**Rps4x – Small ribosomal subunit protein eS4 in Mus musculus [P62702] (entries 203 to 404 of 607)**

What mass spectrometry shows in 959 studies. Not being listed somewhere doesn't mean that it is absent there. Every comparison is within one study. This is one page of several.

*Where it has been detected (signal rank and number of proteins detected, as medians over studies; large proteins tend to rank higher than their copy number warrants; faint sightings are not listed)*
dentate gyrus granule cell layer — rank 240 of 3700 (1 study)
primary neurons — rank 280 of 5000 (2 studies, 220 to 350)
KPK cells — rank 250 of 3700 (1 study)
cortical cultures — rank 210 of 2700 (2 studies, 140 to 290)
liver — rank 280 of 4400 (98 studies, middle half 210 to 370)
hematopoietic stem cells — rank 160 of 1500 (3 studies, 140 to 590)
kidney (Mus musculus with Mouse kidney parvovirus) — rank 200 of 2100 (1 study)
colon crypt stem cells — rank 170 of 1600 (1 study)
adipose tissue — rank 340 of 6500 (1 study)
liver endothelial cells — rank 280 of 4100 (1 study)
NCU10K cells — rank 260 of 3600 (1 study)
colon epithelial cells — rank 300 of 4700 (5 studies, 120 to 380)
gonadal white adipocytes — rank 390 of 7600 (1 study)
mesangial cells — rank 270 of 3500 (1 study)
hippocampal graft (Homo sapiens with Mus musculus) — rank 400 of 7600 (1 study)
glomerular endothelial cells — rank 290 of 4000 (1 study)
late 1-cell embryo — rank 350 of 5200 (2 studies, 340 to 370)
MII oocytes — rank 350 of 5200 (3 studies, 320 to 450)
activated T cells — rank 240 of 2300 (1 study)
cornea — rank 160 of 1000 (2 studies, 140 to 180)
morula — rank 250 of 2400 (4 studies, 110 to 990)
round spermatids — rank 390 of 6100 (2 studies, 250 to 530)
blood myeloid cells — rank 390 of 6000 (1 study)
MIN6 cells — rank 380 of 5600 (2 studies, 62 to 700)
trachea — rank 180 of 1300 (1 study)
bone marrow neutrophils — rank 320 of 4000 (3 studies, 220 to 500)
splenic CD4+ T cells — rank 210 of 1700 (1 study)
bone marrow-derived macrophages (Mus musculus with Mycobacterium avium) — rank 240 of 2100 (1 study)
alveolar type 2 cells — rank 320 of 3700 (1 study)
lung — rank 380 of 5000 (22 studies, middle half 260 to 520)
colon absorptive progenitor cells — rank 220 of 1600 (1 study)
brain endothelial cells — rank 300 of 3100 (7 studies, 170 to 650)
left atrium — rank 400 of 5300 (2 studies, 300 to 490)
periodontal ligament — rank 120 of 500 (1 study)
intestinal juice — rank 110 of 360 (1 study)
right atrium — rank 420 of 5500 (2 studies, 290 to 540)
pre-B cells — rank 310 of 3000 (2 studies, 44 to 580)
peritoneal mast cells — rank 390 of 4700 (1 study)
intestine — rank 440 of 6000 (4 studies, 180 to 990)
hepatocytes — rank 340 of 3600 (6 studies, 56 to 1200)
testis — rank 420 of 5500 (8 studies, middle half 320 to 660)
neural retina — rank 450 of 6200 (2 studies, 340 to 570)
right ventricle — rank 400 of 4800 (4 studies, 370 to 470)
intestinal smooth muscle — rank 180 of 960 (1 study)
spleen T cells — rank 330 of 3300 (1 study)
monocytic MDSCs — rank 250 of 1900 (1 study)
colon secretory progenitor cells — rank 200 of 1100 (1 study)
left ventricle — rank 400 of 4700 (6 studies, 330 to 620)
muscle — rank 350 of 3500 (3 studies, 260 to 360)
cortical GFP-negative cells — rank 370 of 3900 (2 studies, 140 to 600)
diaphragm — rank 470 of 6100 (1 study)
cornea (Mus musculus with Homo sapiens) — rank 180 of 830 (1 study)
8-cell embryo — rank 300 of 2400 (3 studies, 220 to 340)
colon enterocytes — rank 240 of 1500 (1 study)
cerebellum — rank 420 of 4500 (10 studies, middle half 330 to 650)
subcutaneous white adipose tissue — rank 490 of 6100 (3 studies, 410 to 660)
dorsal root ganglion macrophages — rank 270 of 1900 (1 study)
MC3T3 cells — rank 140 of 480 (1 study)
cecal submucosal edema — rank 290 of 2100 (1 study)
aortic root — rank 310 of 2400 (1 study)
kidney — rank 440 of 4800 (28 studies, middle half 340 to 540)
colon tuft cells — rank 190 of 830 (1 study)
epididymal white adipose tissue — rank 460 of 4800 (5 studies, 180 to 1600)
aortic arch — rank 270 of 1700 (3 studies, 260 to 430)
cultured hippocampal neurons — rank 440 of 4400 (1 study)
bone marrow stromal cells — rank 190 of 800 (1 study)
femur — rank 410 of 3700 (2 studies, 260 to 560)
Purkinje cells — rank 350 of 2600 (1 study)
lacrimal gland — rank 270 of 1500 (1 study)
mixed forebrain culture — rank 400 of 3300 (1 study)
Hoxb8-derived neutrophils — rank 440 of 3900 (1 study)
skeletal muscle — rank 400 of 3200 (16 studies, middle half 340 to 480)
late 2-cell embryo — rank 510 of 5200 (2 studies, 500 to 510)
brown adipose tissue — rank 440 of 3800 (12 studies, middle half 350 to 570)
circle of Willis — rank 440 of 4000 (1 study)
cerebral microvessels — rank 340 of 2300 (1 study)
suprachiasmatic nucleus — rank 280 of 1500 (1 study)
muscle-tendon junction — rank 420 of 3400 (1 study)
visceral adipose tissue — rank 580 of 6300 (2 studies, 380 to 780)
subcutaneous adipose tissue — rank 580 of 6200 (2 studies, 380 to 780)
lung neutrophils — rank 470 of 4000 (2 studies, 440 to 500)
lung fibroblasts — rank 630 of 7100 (1 study)
hippocampal slice culture — rank 310 of 1800 (1 study)
aorta — rank 460 of 3600 (5 studies, 170 to 1200)
motor cortex — rank 350 of 2100 (1 study)
heart — rank 450 of 3400 (35 studies, middle half 360 to 640)
quadriceps muscle — rank 430 of 3100 (3 studies, 420 to 560)
triceps brachii muscle — rank 350 of 2000 (1 study)
gonadal adipose tissue — rank 630 of 6400 (1 study)
skeletal muscle fibers — rank 300 of 1500 (3 studies, 180 to 370)
humerus — rank 120 of 240 (1 study)
pulmonary artery smooth muscle cells — rank 380 of 2200 (1 study)
sperm — rank 520 of 4200 (3 studies, 510 to 630)
retina — rank 490 of 3800 (14 studies, middle half 300 to 560)
prefrontal cortex — rank 610 of 5600 (4 studies, 520 to 640)
glomeruli — rank 810 of 9700 (1 study)
oocytes and preimplantation embryos — rank 420 of 2600 (1 study)
extensor digitorum longus muscle — rank 480 of 3400 (2 studies, 430 to 520)
soleus muscle — rank 490 of 3500 (8 studies, middle half 440 to 680)
metaphase II oocytes — rank 340 of 1600 (1 study)
cortico-hippocampal neurons — rank 520 of 3800 (1 study)
brainstem — rank 590 of 5000 (2 studies, 240 to 940)
oocytes — rank 380 of 2000 (8 studies, middle half 250 to 420)
lung endothelial cells — rank 260 of 900 (1 study)
tibialis anterior muscle — rank 380 of 1900 (4 studies, 230 to 450)
frontal cortex — rank 640 of 5400 (2 studies, 330 to 960)
striatum — rank 610 of 4700 (11 studies, middle half 570 to 1100)
gastrocnemius muscle — rank 500 of 3100 (6 studies, 440 to 710)
astrocytes — rank 740 of 6800 (2 studies, 480 to 1000)
primary hepatocytes — rank 630 of 4900 (2 studies, 240 to 1000)
hippocampus — rank 590 of 4100 (43 studies, middle half 500 to 700)
tendon — rank 440 of 2300 (3 studies, 91 to 510)
heart left ventricle — rank 470 of 2500 (8 studies, middle half 380 to 480)
hepatocellular carcinoma tumor — rank 320 of 1100 (1 study)
full-grown oocytes — rank 540 of 3200 (2 studies, 480 to 600)
ventral tegmental area — rank 540 of 3200 (1 study)
cerebral cortex — rank 660 of 4400 (16 studies, middle half 480 to 860)
sciatic nerve — rank 730 of 5500 (6 studies, 300 to 1100)
thalamus — rank 720 of 5200 (2 studies, 680 to 750)
4-cell embryo — rank 460 of 2000 (3 studies, 380 to 630)
kidney abscess (Mus musculus with Staphylococcus aureus) — rank 460 of 2100 (1 study)
forebrain — rank 700 of 4700 (2 studies, 520 to 880)
cardiomyocytes — rank 440 of 1800 (3 studies, 360 to 510)
brain — rank 690 of 4400 (47 studies, middle half 440 to 800)
spinal cord — rank 610 of 3300 (6 studies, 270 to 970)
medial prefrontal cortex — rank 530 of 2400 (1 study)
1-cell embryo — rank 490 of 2000 (2 studies, 340 to 640)
heart endothelial cells — rank 320 of 820 (1 study)
saliva — rank 580 of 2700 (1 study)
middle cerebral artery — rank 360 of 1100 (1 study)
skeletal muscle endothelial cells — rank 320 of 810 (1 study)
superior mesenteric artery — rank 560 of 2400 (1 study)
podocytes — rank 850 of 5500 (2 studies, 220 to 1500)
hypothalamus — rank 720 of 3900 (9 studies, middle half 610 to 750)
abscess interface (Mus musculus with Staphylococcus aureus) — rank 540 of 2200 (1 study)
flexor digitorum brevis muscle — rank 480 of 1700 (1 study)
J774A.1 cells (Mus musculus with Mycobacterium smegmatis) — rank 240 of 390 (1 study)
type II pneumocytes — rank 490 of 1600 (1 study)
heart infarct border zone — rank 660 of 2900 (1 study)
bronchoalveolar lavage fluid — rank 550 of 1900 (2 studies, 460 to 650)
synovial fluid — rank 570 of 2000 (1 study)
2-cell embryo — rank 550 of 1800 (2 studies, 430 to 680)
cortex — rank 660 of 2500 (3 studies, 590 to 920)
kidney cortex — rank 540 of 1700 (2 studies, 380 to 700)
olfactory bulb — rank 900 of 3600 (3 studies, 380 to 1400)
gonadal white adipose tissue — rank 480 of 1000 (1 study)
intestinal dendritic cells — rank 360 of 580 (1 study)
germinal vesicle oocytes — rank 960 of 3800 (2 studies, 240 to 1700)
blood plasma — rank 680 of 1700 (2 studies, 640 to 710)
small mesenteric artery — rank 540 of 1100 (1 study)
cone photoreceptors — rank 550 of 1100 (1 study)
rectus femoris muscle — rank 850 of 2700 (1 study)
cochlea — rank 640 of 1300 (1 study)
urine — rank 800 of 2000 (1 study)
peripheral nerve — rank 1000 of 2900 (1 study)
Renca cells — rank 570 of 920 (1 study)
midbrain — rank 1400 of 5100 (1 study)
dentate gyrus — rank 1200 of 3800 (2 studies, 350 to 2000)
nucleus accumbens — rank 790 of 1700 (4 studies, 370 to 940)
medial forebrain bundle — rank 760 of 1500 (1 study)
corpus callosum — rank 1500 of 5100 (2 studies, 620 to 2300)
ventral mesencephalon — rank 830 of 1500 (1 study)
caudate putamen — rank 890 of 1500 (1 study)
cerebrospinal fluid — rank 1200 of 2500 (2 studies)
renal proximal tubule cells — rank 1100 of 2000 (1 study)

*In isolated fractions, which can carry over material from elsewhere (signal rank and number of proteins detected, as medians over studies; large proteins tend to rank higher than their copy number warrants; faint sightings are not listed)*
neocortex, polysomes — rank 6 of 2000 (1 study)
J774 macrophages, light membranes — rank 9 of 3100 (1 study)
embryonic tissues, ribosomes — rank 4 of 570 (1 study)
embryonic stem cells, ribosome-associated proteins — rank 5 of 730 (1 study)
neocortex, 80S ribosomes — rank 9 of 2200 (1 study)
embryonic stem cells, ribosome pellet — rank 10 of 730 (1 study)
MC3T3-E1 cells, matrix vesicles — rank 18 of 1600 (1 study)
stem cells, chromatin — rank 30 of 4300 (1 study)
macrophages, ribosomes — rank 19 of 1400 (1 study)
bone marrow, cytoplasm — rank 46 of 7300 (1 study)
embryonic stem cells, mitotic chromosomes — rank 36 of 3100 (1 study)
hepatic stellate cells, cytosol — rank 37 of 3100 (1 study)
mesothelial cells, cytosol — rank 49 of 4200 (1 study)
brain microvessels, microvascular fragments — rank 72 of 9100 (1 study)
cortical neurons, membranes — rank 37 of 1900 (1 study)
small intestinal epithelial cells, cytosol — rank 68 of 4900 (1 study)
liver, nuclear extract — rank 87 of 6500 (1 study)
embryonic stem cells, nucleus — rank 70 of 4200 (3 studies, 56 to 580)
embryonic stem cells, cytosol — rank 65 of 3300 (1 study)
adipocytes, extracellular vesicles — rank 49 of 1800 (1 study)
cancer-associated fibroblasts, culture medium — rank 72 of 3400 (1 study)
C2C12 cells, cytoplasm — rank 100 of 6900 (1 study)
mesothelial cells, membranes — rank 110 of 6000 (1 study)
forebrain, ribosome-enriched fraction — rank 28 of 400 (1 study)
hepatic stellate cells, membranes — rank 90 of 3900 (1 study)
testis, 80S ribosomes — rank 55 of 1400 (1 study)
pluripotent stem cells, chromatin — rank 120 of 5600 (1 study)
4T1 cells, small extracellular vesicles — rank 92 of 3300 (2 studies, 67 to 120)
induced regulatory T cells, cell surface — rank 79 of 2400 (1 study)
retina photoreceptor segments, photoreceptor segments — rank 93 of 3000 (1 study)
small intestinal epithelial cells, membranes — rank 140 of 6400 (1 study)
RAW264.7 osteoclast-like cells, extracellular vesicles — rank 42 of 610 (1 study)
frontal cortex, synaptosomes — rank 96 of 3000 (1 study)
cytotoxic T cells, culture medium — rank 57 of 1000 (1 study)
splenic dendritic cells, intracellular compartment — rank 70 of 1500 (1 study)
GT1-7 cells, light organelle pellet — rank 110 of 3500 (1 study)
Engelbreth-Holm-Swarm sarcoma, extracellular matrix — rank 76 of 1600 (1 study)